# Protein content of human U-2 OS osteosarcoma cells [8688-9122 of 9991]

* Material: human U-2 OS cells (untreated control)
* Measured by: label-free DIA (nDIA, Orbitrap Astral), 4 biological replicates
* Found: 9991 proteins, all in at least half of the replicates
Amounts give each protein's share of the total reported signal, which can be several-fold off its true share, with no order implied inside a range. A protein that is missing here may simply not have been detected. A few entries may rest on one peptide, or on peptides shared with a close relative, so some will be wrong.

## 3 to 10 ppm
Kynurenine/alpha-aminoadipate aminotransferase, mitochondrial (AADAT); Protein ABHD18 (ABHD18); Ankyrin repeat domain-containing protein 13B (ANKRD13B); Asparagine synthetase domain-containing protein 1 (ASNSD1); Beta-1,4-galactosyltransferase 4 (B4GALT4); BRD4-interacting chromatin-remodeling complex-associated protein (BICRA); Uncharacterized protein C6orf136 (C6orf136); Coiled-coil domain-containing protein 152 (CCDC152); Centrosomal protein of 112 kDa (CEP112); Carboxylesterase 3 (CES3).
Consortin (CNST); Protein dispatched homolog 2 (DISP2); Disks large homolog 3 (DLG3); DnaJ homolog subfamily B member 9 (DNAJB9); Electron transfer flavoprotein regulatory factor 1 (ETFRF1); Protein FAM219A (FAM219A); F-box/LRR-repeat protein 3 (FBXL3); Fos-related antigen 1 (FOSL1); Histamine H1 receptor (HRH1); Voltage-gated potassium channel subunit beta-1 (KCNAB1).
Uncharacterized protein KIAA0513 (KIAA0513); Ligand-dependent corepressor (LCOR); Lipid droplet assembly factor 1 (LDAF1); Multiple C2 and transmembrane domain-containing protein 2 (MCTP2); Mdm2-binding protein (MTBP); Serine/threonine-protein kinase Nek2 (NEK2); Sialidase-3 (NEU3); Plexin-B3 (PLXNB3); X-linked retinitis pigmentosa GTPase regulator (RPGR); Semaphorin-3F (SEMA3F).
Serine/threonine-protein kinase Sgk3 (SGK3); Sugar phosphate exchanger 3 (SLC37A3); Neutral amino acid transporter 9 (SLC38A9); CMP-N-acetylneuraminate-beta-galactosamide-alpha-2,3-sialyltransferase 2 (ST3GAL2); Transcription factor E2-alpha (TCF3); Testis development-related protein (TDRP); Tripartite motif-containing protein 59 (TRIM59); Tripartite motif-containing protein 6 (TRIM6); Ubiquitin-conjugating enzyme E2 J2 (UBE2J2); UBX domain-containing protein 8 (UBXN8).
Zinc finger BED domain-containing protein 4 (ZBED4); Zinc finger protein 275 (ZNF275); Zinc finger protein 446 (ZNF446); Zinc finger and SCAN domain-containing protein 5A (ZSCAN5A).

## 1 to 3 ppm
ATP-binding cassette sub-family C member 10 (ABCC10); Broad substrate specificity ATP-binding cassette transporter ABCG2 (ABCG2); Protein Abitram (ABITRAM); Arf-GAP with coiled-coil, ANK repeat and PH domain-containing protein 3 (ACAP3); Acyl-coenzyme A thioesterase 2, mitochondrial (ACOT2); Actin maturation protease (ACTMAP); ADAMTS-like protein 4 (ADAMTSL4); tRNA-specific adenosine deaminase 2 (ADAT2); Adhesion G protein-coupled receptor B1 (ADGRB1); A-kinase anchor protein 11 (AKAP11); Protein angel homolog 1 (ANGEL1); Ankyrin repeat domain-containing protein 12 (ANKRD12); Ankyrin repeat domain-containing protein 16 (ANKRD16); Ankyrin repeat domain-containing protein 2 (ANKRD2); Amyloid beta precursor like protein 1 (APLP1); Amyloid protein-binding protein 2 (APPBP2); Apoptosis-resistant E3 ubiquitin protein ligase 1 (AREL1); Rho GTPase-activating protein 19 (ARHGAP19); Rho GTPase-activating protein 44 (ARHGAP44); ADP-ribosylation factor-like protein 13B (ARL13B); ADP-ribosylation factor-like protein 4D (ARL4D); Armadillo repeat-containing protein 7 (ARMC7); Ankyrin repeat and SOCS box protein 7 (ASB7); Cysteine protease ATG4A (ATG4A); V-type proton ATPase 116 kDa subunit a 4 (ATP6V0A4); Copper-transporting ATPase 2 (ATP7B).
Phospholipid-transporting ATPase IA (ATP8A1); Ataxin-7-like protein 2 (ATXN7L2); B9 domain-containing protein 1 (B9D1); Transcription regulator protein BACH2 (BACH2); Bromo adjacent homology domain-containing 1 protein (BAHD1); Protein PTHB1 (BBS9); Breast carcinoma-amplified sequence 4 (BCAS4); B-cell lymphoma 3 protein (BCL3); BCLAF1 and THRAP3 family member 3 (BCLAF3); Class E basic helix-loop-helix protein 41 (BHLHE41); Bone morphogenetic protein 5 (BMP5); BTB/POZ domain-containing protein 10 (BTBD10); Uncharacterized protein C14orf93 (C14orf93); Uncharacterized protein C15orf39 (C15orf39); UPF0547 protein C16orf87 (C16orf87); Uncharacterized protein C1orf167 (C1orf167); Uncharacterized protein C1orf21 (C1orf21); C2 domain-containing protein 2 (C2CD2); C2 domain-containing protein 3 (C2CD3); Uncharacterized protein C3orf18 (C3orf18); Protein C3orf33 (C3orf33); Calcium channel flower homolog (CACFD1); Voltage-dependent L-type calcium channel subunit beta-2 (CACNB2); Calcium-dependent secretion activator 2 (CADPS2); Calcium/calmodulin-dependent protein kinase II inhibitor 2 (CAMK2N2); Caspase recruitment domain-containing protein 6 (CARD6).
Chromobox protein homolog 7 (CBX7); Coiled-coil domain-containing protein 138 (CCDC138); Coiled-coil domain-containing protein 82 (CCDC82); Coiled-coil alpha-helical rod protein 1 (CCHCR1); G1/S-specific cyclin-D3 (CCND3); Serine-rich coiled-coil domain-containing protein 2 (CCSER2); Cyclin-dependent kinase inhibitor 1C (CDKN1C); Cyclin-dependent kinase inhibitor 3 (CDKN3); Centromere protein P (CENPP); Centrosomal protein of 57 kDa (CEP57); Centrosomal protein of 83 kDa (CEP83); Centrosomal protein of 95 kDa (CEP95); CASP8 and FADD-like apoptosis regulator (CFLAR); Cell growth regulator with EF hand domain protein 1 (CGREF1); Glutathione-specific gamma-glutamylcyclotransferase 1 (CHAC1); Choline O-acetyltransferase (CHAT); Choline dehydrogenase, mitochondrial (CHDH); Carbohydrate sulfotransferase 12 (CHST12); Carbohydrate sulfotransferase 3 (CHST3); Carbohydrate sulfotransferase 6 (CHST6); Serine/threonine-protein kinase ICK (CILK1); CKLF-like MARVEL transmembrane domain-containing protein 4 (CMTM4); Ciliary neurotrophic factor receptor subunit alpha (CNTFR); Collagen alpha-1(XXII) chain (COL22A1); Cytoplasmic polyadenylation element-binding protein 1 (CPEB1); Capping protein-inhibiting regulator of actin dynamics (CRACD).
CRACD-like protein (CRACDL); Cyclic AMP-responsive element-binding protein 3-like protein 1 (CREB3L1); Cysteine-rich motor neuron 1 protein (CRIM1); Centrosome and spindle pole-associated protein 1 (CSPP1); Kita-kyushu lung cancer antigen 1 (CT83); Fractalkine (CX3CL1); Probable transmembrane reductase CYB561D1 (CYB561D1); Neuferricin (CYB5D2); DDB1- and CUL4-associated factor 12 (DCAF12); DDB1- and CUL4-associated factor 15 (DCAF15); Serine/threonine-protein kinase DCLK2 (DCLK2); DENN domain-containing protein 2C (DENND2C); DENN domain-containing protein 3 (DENND3); Deubiquitinase DESI2 (DESI2); Protein DGCR6 (DGCR6); Protein DGCR6L (DGCR6L); Disco-interacting protein 2 homolog C (DIP2C); Dixin (DIXDC1); Cyclin-D-binding Myb-like transcription factor 1 (DMTF1); Dynein axonemal assembly factor 9 (DNAAF9); Auxilin (DNAJC6); Dynein axonemal light chain 4 (DNAL4); Dynein light chain Tctex-type protein 2B (DYNLT2B); Dual specificity tyrosine-phosphorylation-regulated kinase 1B (DYRK1B); Transcription factor E2F3 (E2F3); Protein-lysine N-methyltransferase EEF2KMT (EEF2KMT).
EEIG family member 2 (EEIG2); EGF-containing fibulin-like extracellular matrix protein 1 (EFEMP1); EF-hand domain-containing protein D1 (EFHD1); Ephrin-A5 (EFNA5); ETS domain-containing protein Elk-3 (ELK3); Very long chain fatty acid elongase 7 (ELOVL7); Endosome-associated-trafficking regulator 1 (ENTR1); Band 4.1-like protein 4B (EPB41L4B); N-acetyltransferase ESCO1 (ESCO1); EVI5-like protein (EVI5L); Coagulation factor VIII (F8); Fanconi anemia core complex-associated protein 20 (FAAP20); Membrane protein FAM174A (FAM174A); Protein FAM184A (FAM184A); Protein FAM76A (FAM76A); Fanconi anemia group F protein (FANCF); Fas-activated serine/threonine kinase (FASTK); F-box only protein 31 (FBXO31); Fibroblast growth factor receptor 2 (FGFR2); Vascular endothelial growth factor receptor 3 (FLT4); Folliculin-interacting protein 2 (FNIP2); FUN14 domain-containing protein 1 (FUNDC1); GDP-fucose protein O-fucosyltransferase 4 (FUT11); Gamma-aminobutyric acid receptor subunit beta-3 (GABRB3); Zinc finger protein GLI4 (GLI4); Germ cell-less protein-like 1 (GMCL1).
G patch domain-containing protein 3 (GPATCH3); GRAM domain-containing protein 4 (GRAMD4); tRNA-queuosine alpha-mannosyltransferase (GTDC1); Glycogenin-2 (GYG2); Histone H2B type 1-D (H2BC5); Histone H2B type 2-K1 (H2BK1); Very-long-chain (3R)-3-hydroxyacyl-CoA dehydratase 1 (HACD1); E3 ubiquitin-protein ligase HACE1 (HACE1); Proheparin-binding EGF-like growth factor (HBEGF); HMG box-containing protein 1 (HBP1); Hexosaminidase D (HEXD); Zinc finger protein 40 (HIVEP1); Hippocalcin-like protein 4 (HPCAL4); Iduronate 2-sulfatase (IDS); Intraflagellar transport protein 43 homolog (IFT43); Intraflagellar transport protein 57 homolog (IFT57); Insulin-like growth factor-binding protein 6 (IGFBP6); Protein turtle homolog A (IGSF9); Putative transmembrane protein INAFM2 (INAFM2); INO80 complex subunit B (INO80B); Phosphatidylinositol 4,5-bisphosphate 5-phosphatase A (INPP5J); Integrator complex subunit 6-like (INTS6L); Inositol hexakisphosphate kinase 2 (IP6K2); Actin-binding protein IPP (IPP); Dynein regulatory complex protein 11 (IQCA1); IQ domain-containing protein E (IQCE).
Protein Jumonji (JARID2); Junctional cadherin 5-associated protein (JCAD); JmjC domain-containing protein 8 (JMJD8); Junctophilin-3 (JPH3); Katanin-interacting protein (KATNIP); Kazrin (KAZN); BTB/POZ domain-containing protein KCTD17 (KCTD17); Bifunctional peptidase and arginyl-hydroxylase JMJD5 (KDM8); Uncharacterized protein KIAA0232 (KIAA0232); Krueppel-like factor 10 (KLF10); Kelch domain-containing protein 8B (KLHDC8B); Kelch-like protein 28 (KLHL28); Kelch-like protein 29 (KLHL29); Kelch-like protein 4 (KLHL4); Keratin, type II cytoskeletal 5 (KRT5); Low-density lipoprotein receptor class A domain-containing protein 4 (LDLRAD4); Leptin receptor gene-related protein (LEPROT); Protein lin-37 homolog (LIN37); Protein lin-7 homolog B (LIN7B); Lipoyl amidotransferase LIPT1, mitochondrial (LIPT1); Leucine-rich repeats and immunoglobulin-like domains protein 2 (LRIG2); Leucine-rich repeat-containing protein 4C (LRRC4C); Leucine-rich repeat serine/threonine-protein kinase 2 (LRRK2); LYR motif-containing protein 1 (LYRM1); LysM and putative peptidoglycan-binding domain-containing protein 3 (LYSMD3); Repressor of RNA polymerase III transcription MAF1 homolog (MAF1).
Transcription factor MafK (MAFK); MAP/microtubule affinity-regulating kinase 4 (MARK4); Microtubule-associated serine/threonine-protein kinase 3 (MAST3); MyoD family inhibitor domain-containing protein (MDFIC); Histone-lysine N-methyltransferase MECOM (MECOM); Multiple epidermal growth factor-like domains protein 8 (MEGF8); N(6)-adenine-specific methyltransferase METTL4 (METTL4); UNC93-like protein MFSD11 (MFSD11); Alpha-1,6-mannosylglycoprotein 6-beta-N-acetylglucosaminyltransferase B (MGAT5B); E3 ubiquitin-protein ligase MIB2 (MIB2); Mitochondrial dynamics protein MID49 (MIEF2); Ubiquitin carboxyl-terminal hydrolase MINDY-2 (MINDY2); Microphthalmia-associated transcription factor (MITF); DNA mismatch repair protein Mlh3 (MLH3); Protein AF-9 (MLLT3); Vacuolar fusion protein MON1 homolog A (MON1A); MPN domain-containing protein (MPND); Mpv17-like protein 2 (MPV17L2); MRN complex-interacting protein (MRNIP); Metal regulatory transcription factor 1 (MTF1); Peptide chain release factor 1, mitochondrial (MTRF1); Multivesicular body subunit 12B (MVB12B); Myosin light chain 4 (MYL4); Beta-soluble NSF attachment protein (NAPB); Napsin-A (NAPSA); Negative regulator of P-body association (NBDY).
Neurobeachin (NBEA); Putative nuclear receptor corepressor 1-like protein NCOR1P1 (NCOR1P1); NADH dehydrogenase [ubiquinone] 1 subunit C1, mitochondrial (NDUFC1); Endoplasmic reticulum membrane sensor NFE2L1 (NFE2L1); Actin remodeling regulator NHS (NHS); NOP protein chaperone 1 (NOPCHAP1); GATOR1 complex protein NPRL2 (NPRL2); Nuclear receptor subfamily 1 group D member 1 (NR1D1); Mineralocorticoid receptor (NR3C2); Nuclear receptor-interacting protein 1 (NRIP1); Neurexin-3 (NRXN3); Putative methyltransferase NSUN5C (NSUN5P2); NT-3 growth factor receptor (NTRK3); 8-oxo-dGDP phosphatase NUDT18 (NUDT18); Nucleoside diphosphate-linked moiety X motif 6 (NUDT6); Olfactomedin-like protein 2A (OLFML2A); Olfactory receptor 8D4 (OR8D4); Oxysterol-binding protein-related protein 7 (OSBPL7); Protein OSCP1 (OSCP1); Oxidoreductase-like domain-containing protein 1 (OXLD1); Phosphoprotein associated with glycosphingolipid-enriched microdomains 1 (PAG1); PAXIP1-associated glutamate-rich protein 1 (PAGR1); Peroxisomal N(1)-acetyl-spermine/spermidine oxidase (PAOX); Progestin and adipoQ receptor family member 3 (PAQR3); Period circadian protein homolog 1 (PER1); Phosphatidylinositol N-acetylglucosaminyltransferase subunit H (PIGH).
Pleckstrin homology domain-containing family A member 4 (PLEKHA4); Protein PMS2CL (PMS2CL); Podocan-like protein 1 (PODNL1); DNA polymerase iota (POLI); DNA-directed DNA/RNA polymerase mu (POLM); Protein O-mannosyl-transferase 2 (POMT2); Periostin (POSTN); Peroxisome proliferator-activated receptor delta (PPARD); Protein phosphatase 1L (PPM1L); Protein phosphatase 1M (PPM1M); Serine/threonine-protein phosphatase 2A 56 kDa regulatory subunit beta isoform (PPP2R5B); DNA-directed primase/polymerase protein (PRIMPOL); Protein kinase C eta type (PRKCH); Proline and serine-rich protein 3 (PROSER3); Proline-rich protein 3 (PRR3); Proline-rich protein 5-like (PRR5L); Prostaglandin G/H synthase 2 (PTGS2); Pyridine nucleotide-disulfide oxidoreductase domain-containing protein 2 (PYROXD2); Protein preY, mitochondrial (PYURF); Ras-related protein Rab-36 (RAB36); Ras-related protein Rab-38 (RAB38); Ras-related protein Rab-3A (RAB3A); RPA-related protein RADX (RADX); Ras association domain-containing protein 3 (RASSF3); Roquin-2 (RC3H2); Calcipressin-2 (RCAN2).
RCC1 and BTB domain-containing protein 1 (RCBTB1); RalBP1-associated Eps domain-containing protein 2 (REPS2); DNA-binding protein RFX2 (RFX2); DNA-binding protein RFXANK (RFXANK); Regulator of G-protein signaling 3 (RGS3); Rhomboid-related protein 4 (RHBDD1); Rho-related GTP-binding protein RhoQ (RHOQ); RING finger protein 11 (RNF11); RING finger protein 113B (RNF113B); E3 ubiquitin-protein ligase RNF115 (RNF115); E3 ubiquitin-protein ligase RNF138 (RNF138); E3 ubiquitin-protein ligase RNF139 (RNF139); RING finger protein 141 (RNF141); RING-box protein 2 (RNF7); Renalase (RNLS); Small ribosomal subunit protein eS4, Y isoform 2 (RPS4Y2); RNA pseudouridylate synthase domain-containing protein 1 (RPUSD1); Reticulon-2 (RTN2); Rotatin (RTTN); AP-4 complex accessory subunit RUSC2 (RUSC2); Ribitol-5-phosphate xylosyltransferase 1 (RXYLT1); DNA-binding protein SATB1 (SATB1); SCAN domain-containing protein 1 (SCAND1); Serologically defined colon cancer antigen 8 (SDCCAG8); Semaphorin-4D (SEMA4D); Histone-lysine N-methyltransferase SETD5 (SETD5).
N-lysine methyltransferase SETD6 (SETD6); Vesicle transport protein SFT2A (SFT2D1); SUMO-interacting motif-containing protein 1 (SIMC1); Signal-induced proliferation-associated 1-like protein 2 (SIPA1L2); Synaptic vesicular amine transporter (SLC18A2); Thiamine transporter 1 (SLC19A2); Equilibrative nucleoside transporter 2 (SLC29A2); Equilibrative nucleoside transporter 3 (SLC29A3); Solute carrier family 2, facilitated glucose transporter member 12 (SLC2A12); Solute carrier family 2, facilitated glucose transporter member 6 (SLC2A6); Solute carrier family 2, facilitated glucose transporter member 8 (SLC2A8); Solute carrier family 41 member 1 (SLC41A1); Solute carrier family 41 member 3 (SLC41A3); Large neutral amino acids transporter small subunit 3 (SLC43A1); Proton-coupled folate transporter (SLC46A1); Solute carrier family 66 member 2 (SLC66A2); Solute carrier organic anion transporter family member 2A1 (SLCO2A1); Solute carrier organic anion transporter family member 4C1 (SLCO4C1); Ribonuclease SLFN12 (SLFN12); SLIT and NTRK-like protein 4 (SLITRK4); SLIT and NTRK-like protein 6 (SLITRK6); Spermine oxidase (SMOX); snRNA-activating protein complex subunit 1 (SNAPC1); snRNA-activating protein complex subunit 5 (SNAPC5); Sorting nexin-10 (SNX10); VPS10 domain-containing receptor SorCS2 (SORCS2).
Transcription factor SOX-12 (SOX12); Sperm protein associated with the nucleus on the X chromosome B1 (SPANXB1); Spermatogenesis-associated protein 2 (SPATA2); Spermatogenesis-associated protein 2-like protein (SPATA2L); Speckle-type POZ protein (SPOP); Speckle-type POZ protein-like (SPOPL); Polyprenal reductase (SRD5A3); Afadin- and alpha-actinin-binding protein (SSX2IP); CMP-N-acetylneuraminate-beta-galactosamide-alpha-2,3-sialyltransferase 4 (ST3GAL4); Metalloreductase STEAP2 (STEAP2); Stomatin-like protein 1 (STOML1); Syntaxin-binding protein 5-like (STXBP5L); Sushi domain-containing protein 6 (SUSD6); Synapsin-1 (SYN1); Transcription initiation factor TFIID subunit 11 (TAF11); Transcription initiation factor TFIID subunit 13 (TAF13); TATA box-binding protein-associated factor RNA polymerase I subunit D (TAF1D); Threonine aspartase 1 (TASP1); TBC1 domain family member 14 (TBC1D14); Transcription elongation factor A N-terminal and central domain-containing protein 2 (TCEANC2); Trichoplein keratin filament-binding protein (TCHP); Tectonic-2 (TCTN2); G/T mismatch-specific thymine DNA glycosylase (TDG); Dual specificity testis-specific protein kinase 2 (TESK2); Thrombospondin-4 (THBS4); Tigger transposable element-derived protein 1 (TIGD1).
TLC domain-containing protein 3A (TLCD3A); Transmembrane and coiled-coil domain-containing protein 3 (TMCO3); Transmembrane and coiled-coil domain-containing protein 6 (TMCO6); Transmembrane protein 100 (TMEM100); Transmembrane protein 208 (TMEM208); Transmembrane protein 248 (TMEM248); Transmembrane protein 39A (TMEM39A); Osmosensitive cation channel TMEM63C (TMEM63C); Transmembrane protein 92 (TMEM92); Tubulin polyglutamylase complex subunit 1 (TPGS1); TNF receptor-associated factor 1 (TRAF1); Trafficking kinesin-binding protein 2 (TRAK2); Thyrotropin-releasing hormone-degrading ectoenzyme (TRHDE); E3 ubiquitin-protein ligase TRIM23 (TRIM23); E3 ubiquitin-protein ligase TRIM38 (TRIM38); E3 ubiquitin-protein ligase TRIM9 (TRIM9); TSC22 domain family protein 3 (TSC22D3); Teashirt homolog 3 (TSHZ3); Testis-specific Y-encoded-like protein 4 (TSPYL4); Tubby protein homolog (TUB); Tumor suppressor candidate gene 1 protein (TUSC1); UBX domain-containing protein 2A (UBXN2A); Ubiquitin carboxyl-terminal hydrolase 30 (USP30); Protein N-lysine methyltransferase METTL21D (VCPKMT); Vitamin K epoxide reductase complex subunit 1 (VKORC1); Protein yippee-like 2 (YPEL2).
Zinc finger BED domain-containing protein 6 (ZBED6); Zinc finger and BTB domain-containing protein 14 (ZBTB14); Zinc finger and BTB domain-containing protein 17 (ZBTB17); Zinc finger and BTB domain-containing protein 4 (ZBTB4); Zinc finger and BTB domain-containing protein 5 (ZBTB5); Zinc finger and BTB domain-containing protein 8A (ZBTB8A); Zinc finger C4H2 domain-containing protein (ZC4H2); Zinc finger CCHC domain-containing protein 2 (ZCCHC2); Zinc finger CCHC domain-containing protein 24 (ZCCHC24); Palmitoyltransferase ZDHHC8 (ZDHHC8); Zinc finger homeobox protein 4 (ZFHX4); Zinc finger protein 1 homolog (ZFP1); Zinc finger protein 62 homolog (ZFP62); Zinc finger protein 121 (ZNF121); Zinc finger protein 160 (ZNF160); Zinc finger protein 224 (ZNF224); Zinc finger protein 280B (ZNF280B); Zinc finger protein 317 (ZNF317); Zinc finger protein 410 (ZNF410); Zinc finger protein 445 (ZNF445); Zinc finger protein 639 (ZNF639); Zinc finger protein 667 (ZNF667); Zinc finger protein 672 (ZNF672); Zinc-regulated GTPase metalloprotein activator 1C (ZNG1C/ZNG1E); Zinc finger HIT domain-containing protein 1 (ZNHIT1); Zinc finger and SCAN domain-containing protein 31 (ZSCAN31).
ZZ-type zinc finger-containing protein 3 (ZZZ3).